## APP-BP1 (Nedd8-activating enzyme E1 regulatory subunit), Drosophila melanogaster

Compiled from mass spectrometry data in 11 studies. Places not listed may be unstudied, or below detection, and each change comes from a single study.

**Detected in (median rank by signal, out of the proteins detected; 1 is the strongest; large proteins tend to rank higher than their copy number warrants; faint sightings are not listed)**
• preblastoderm embryo extract — rank 470 of 2500 (1 study)
• embryo — rank 890 of 1600 (1 study)
• testis — rank 1800 of 5700 (1 study)
• S2R+ cells — rank 2000 of 4200 (1 study)
• whole body — rank 2600 of 4900 (2 studies, 1700 to 3600)
• head — rank 3100 of 5300 (3 studies, 2600 to 3800)
• prepupa — rank 4000 of 6900 (1 study)

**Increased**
• P. entomophila infection (16 h) vs uninfected — dissected guts of adult female Drosophila melanogaster — 2.4× (n=5)

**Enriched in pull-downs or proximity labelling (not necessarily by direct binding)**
• Cmb:GFP with GFP nanobody-TurboID vs flies without Cmb:GFP — streptavidin pull-downs from testes lysates of Drosophila expressing GFP nanobody-TurboID — quantified only in Cmb:GFP (n=3)